**Teneurin-2 (TENM2), Homo sapiens**

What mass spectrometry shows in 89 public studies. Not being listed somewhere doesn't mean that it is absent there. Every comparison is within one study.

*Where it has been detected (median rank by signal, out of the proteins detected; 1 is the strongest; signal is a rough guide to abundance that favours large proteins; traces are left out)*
- N/TERT-1 keratinocytes — #520 of 6900 (1 study)
- diffuse intrinsic pontine glioma cells — #630 of 4100 (1 study)
- SaOS-2 cells — #990 of 7000 (1 study)
- iPSC-derived astrocytes (Homo sapiens with JC polyomavirus) — #1300 of 7600 (1 study)
- H226 cells — #900 of 3100 (1 study)
- iPSC-derived cortical neurons — #1200 of 4600 (1 study)
- prefrontal cortex — #1700 of 8500 (1 study)
- TT cells — #1700 of 8100 (1 study)
- Mast97 cells — #2300 of 8700 (1 study)
- iPSC-derived neural cells — #2300 of 8300 (1 study)
- KYSE-270 cells — #2400 of 8300 (1 study)
- HBEC3-KT cells — #1800 of 4600 (1 study)
- iPSC-derived dopaminergic neurons — #2600 of 8800 (1 study)
- iPSC-derived neurons — #2700 of 8200 (2 studies, 1900 to 3400)
- bronchial epithelial cells — #2200 of 5500 (1 study)
- MAST109 cells — #2800 of 8700 (1 study)
- A673 cells — #2400 of 6300 (1 study)
- SCC-25 cells — #1800 of 3300 (1 study)
- Ewing sarcoma cells — #2900 of 7300 (1 study)
- PANC-1 cells — #3200 of 8600 (1 study)
- induced neurons — #3200 of 8000 (2 studies, 3100 to 3300)
- U251 cells — #2500 of 4500 (2 studies, 2300 to 2700)
- temporal cortex — #2400 of 4300 (1 study)
- dermal fibroblasts — #2800 of 5800 (2 studies, 2600 to 3000)
- cerebral cortex — #3000 of 5500 (1 study)
- HMC3 cells — #3700 of 8100 (2 studies, 3100 to 4200)
- bronchial epithelial cells (Homo sapiens with Severe acute respiratory syndrome-related coronavirus) — #3100 of 5400 (1 study)
- HT-1080 cells — #3900 of 8500 (2 studies, 3400 to 4400)
- ERα-CALUX cells — #3000 of 4700 (1 study)
- cerebral organoids — #3700 of 6800 (4 studies, 1600 to 5000)
- CA1 region of hippocampus — #3300 of 5300 (1 study)
- U2OS cells — #3700 of 6700 (7 studies, 2100 to 5200)
- hippocampus — #3300 of 5300 (1 study)
- white matter — #3900 of 6900 (1 study)
- bronchial epithelial cells (Homo sapiens with Severe acute respiratory syndrome coronavirus 2) — #3500 of 5400 (1 study)
- osteosarcoma cells — #4000 of 7100 (1 study)
- SH-SY5Y cells — #4700 of 9400 (3 studies, 3700 to 6200)
- skin fibroblasts — #3800 of 5700 (3 studies, 2800 to 4100)
- KCNR cells — #4700 of 8700 (1 study)
- organotypic epidermis — #4100 of 6700 (1 study)
- bone marrow mesenchymal stromal cells — #3900 of 5800 (1 study)
- head and neck squamous cell carcinoma tumor — #4900 of 9200 (1 study)
- hippocampal graft (Homo sapiens with Mus musculus) — #4600 of 7600 (1 study)
- iPSC-derived astrocytes — #4300 of 6800 (2 studies, 4200 to 4500)
- lymphoma cell lines — #5100 of 9100 (1 study)
- fibroblasts (Homo sapiens with Murine respirovirus) — #4600 of 7300 (1 study)
- retinal pigment epithelium — #4600 of 7100 (1 study)
- LPS141 cells — #5000 of 8200 (1 study)
- fibroblasts — #4700 of 7300 (1 study)
- 1BR3-hTERT cells — #4900 of 7400 (1 study)
- blood outgrowth endothelial cells — #5700 of 8300 (1 study)

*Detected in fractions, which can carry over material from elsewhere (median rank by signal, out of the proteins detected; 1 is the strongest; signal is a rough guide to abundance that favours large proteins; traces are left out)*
- angular gyrus, sarkosyl-insoluble fraction — #200 of 7500 (1 study)
- N/TERT keratinocytes, cell surface — #130 of 2800 (1 study)
- iPSC-derived astrocytes, extracellular vesicles — #190 of 3600 (1 study)
- iPSC-derived astrocytes, extracellular vesicles (Homo sapiens with JC polyomavirus) — #210 of 3600 (1 study)
- HBEC34-KT cells, culture medium — #430 of 5000 (1 study)
- HFFF-TERT fibroblasts, cell surface — #270 of 1900 (2 studies, 260 to 280)
- MCF-12F cells, mitochondria — #300 of 2100 (1 study)
- MDA-MB-231 cells, mitochondria — #330 of 2100 (1 study)
- fibroblasts, culture medium — #330 of 1300 (1 study)
- keratinocytes, culture medium — #420 of 1600 (1 study)
- T47D cells, mitochondria — #500 of 2100 (1 study)
- ASC52telo cells, extracellular vesicles — #690 of 3700 (1 study)
- glioblastoma cells, mitochondria-associated membranes — #1300 of 7500 (1 study)

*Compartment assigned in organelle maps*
- plasma membrane — U2OS cells

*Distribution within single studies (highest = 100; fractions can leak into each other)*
- pleura cancer cell lines 100, central nervous system cancer cell lines 77, bone cancer cell lines 49, soft tissue cancer cell lines 35, down to haematopoietic and lymphoid cancer cell lines 13
- MDA-MB-157 cells 100, SUM149PT cells 30, T47D cells 29, BT-20 cells 26, down to MCF7 cells 18
- RCH-ACV cells 100, KOPN-8 cells 11, MOLT-16 cells 9, COG-LL-356h cells 8, down to PEER cells 5
- TT cells 100, KYSE-270 cells 58
- U2OS cells 100, RPE1 cells 11, HEK293T cells 7, HCT116 cells 4
- GIN31 cells membranes 100, GIN8 cells membranes 72

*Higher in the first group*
- day 25 vs day 0 of differentiation, in human cerebral organoids derived from stem cells: 1.3-fold (n=4)
- day 43 vs day 0 of differentiation, in human cerebral organoids derived from stem cells: 1.7-fold (n=4)
- day 70 vs day 0 of differentiation, in human cerebral organoids derived from stem cells: 2.4-fold (n=4)
- day 120 vs day 0 of differentiation, in human cerebral organoids derived from stem cells: 2.5-fold (n=4)
- 14 days of differentiation (PBS) vs undifferentiated, in human neural stem cells differentiated in culture for 14 days vs human neural stem cells in culture: 1.7-fold (n=3)
- MG132 (from 2 h after infection) vs no MG132, in vaccinia virus infection at 12 h, in human HFFF-TERT fibroblasts: 1.4-fold (n=3)
- NCGC-6782 (1 µM, 24 h) vs DMSO, in human HT-1080 cells: 2.3-fold (n=4)
- Ngn2-induced neurons (18 days) vs hiPSCs, in human hiPSC-derived Ngn2-induced neurons vs human hiPSCs: 32-fold (n=2)
- day 7 of neuronal induction vs undifferentiated iPSCs, in human iPSC-derived cells carrying doxycycline-inducible NGN2, cultured feeder-free: quantified only in Day 7 neurons (n=3)
- day 14 of neuronal induction vs undifferentiated iPSCs, in human iPSC-derived cells carrying doxycycline-inducible NGN2, cultured feeder-free: quantified only in Day 14 neurons (n=3)
- passage 0 vs day 17 of differentiation, in human induced pluripotent stem cells differentiated into keratinocytes in culture: 4.2-fold (n=5)
- chronic BRAF-inhibitor resistant vs parental, both DMSO-treated, in human K029A melanoma cells: 3.7-fold (n=3)
- doxycycline-induced EWSR1-FLI1 knockdown vs untreated, in human MHH-ES-1 Ewing sarcoma cells with doxycycline-inducible EWSR1-FLI1 shRNA: 2.3-fold (n=3)
- temozolomide for 21 days vs untreated, in human U251 glioblastoma cells under continuous temozolomide treatment: 1.6-fold (n=5)

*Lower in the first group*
- SARS-CoV infection vs mock, both vehicle-treated, in primary normal human bronchial epithelial cells (NHBE) grown in culture: 2.3-fold (n=6)
- SARS-CoV-2 infection vs mock, both vehicle-treated, in primary normal human bronchial epithelial cells (NHBE) grown in culture: 3.2-fold (n=6)
- Torin plus ATR inhibitor vs Torin alone, in cultured human cells (FamC set): 1.5-fold (n=4)
- 14 days on 2D polystyrene vs day 0, in CD34-positive hematopoietic stem cells from mobilized peripheral blood of healthy donors, expanded in vitro: 2.9-fold (n=4)
- 14 days on 3D PDMS scaffolds vs day 0, in CD34-positive hematopoietic stem cells from mobilized peripheral blood of healthy donors, expanded in vitro: 2.6-fold (n=4)
- narciclasine (24 h) vs DMSO, in human HMC3 microglial cells: 2.9-fold (n=3)
- Torin2 (24 h) vs DMSO, in human HMC3 microglial cells: 3-fold (n=3)
- elesclomol with CuCl2 vs vehicle (DMSO), in human HT-1080 fibrosarcoma cells: 1.3-fold (n=3)
- iPSC 201B7 vs parental dermal fibroblasts, in human induced pluripotent stem cells 201B7 vs human dermal fibroblasts HDF1388 in culture: quantified only in Fibroblasts (n=3)
- JC polyomavirus infection (day 14) vs mock infection, in small extracellular vesicles from the supernatant of human iPSC-derived astrocytes: 1.9-fold (n=4)
- JC polyomavirus infection (day 21) vs mock infection, in small extracellular vesicles from the supernatant of human iPSC-derived astrocytes: 2-fold (n=4)
- JC polyomavirus infection (day 28) vs mock infection, in small extracellular vesicles from the supernatant of human iPSC-derived astrocytes: 1.7-fold (n=4)
- TNFα and IL-1β stimulation (14 days) vs unstimulated, in small extracellular vesicles from the supernatant of human iPSC-derived astrocytes: 3.8-fold (n=5)
- day 7 of neuronal differentiation vs undifferentiated iPSCs, in human KOLF2.1J iPSCs differentiated into neurons in culture: 18-fold (n=5)
- day 10 of neuronal differentiation vs undifferentiated iPSCs, in human KOLF2.1J iPSCs differentiated into neurons in culture: 16-fold (n=5)
- day 14 of neuronal differentiation vs undifferentiated iPSCs, in human KOLF2.1J iPSCs differentiated into neurons in culture: 11-fold (n=5)
- day 21 of neuronal differentiation vs undifferentiated iPSCs, in human KOLF2.1J iPSCs differentiated into neurons in culture: 14-fold (n=5)
- day 28 of neuronal differentiation vs undifferentiated iPSCs, in human KOLF2.1J iPSCs differentiated into neurons in culture: 10-fold (n=5)
- HSV-1 (MOI 1, 5 days) vs mock infection, in human iPSC-derived (KOLF2.1J) neurons differentiated for 21 days: 1.7-fold (n=3)
- erdafitinib-resistant vs parental, in human JMSU1 bladder cancer cells: quantified only in parental (n=3)
- RMC-7977 (168 h) vs DMSO, in human PANC-1 pancreatic cancer cells: 1.6-fold (n=3)
- doxycycline-induced EWSR1-FLI1 knockdown vs untreated, in human RD-ES Ewing sarcoma cells with doxycycline-inducible EWSR1-FLI1 shRNA: 3.2-fold (n=3)
- 12 h after enzymatic dissociation vs undissociated monolayer, in human induced pluripotent stem cell-derived retinal pigment epithelium monolayers: 1.5-fold (n=3)
- 48 h after enzymatic dissociation vs undissociated monolayer, in human induced pluripotent stem cell-derived retinal pigment epithelium monolayers: 1.6-fold (n=3)
- 10 µM L41 (72 h) vs untreated, in human U251 glioblastoma cells: 2.1-fold (n=3)

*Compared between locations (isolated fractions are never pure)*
- SCC-25 cells vs HSC-6 cells, in Homo sapiens: quantified only in SCC-25 (n=3)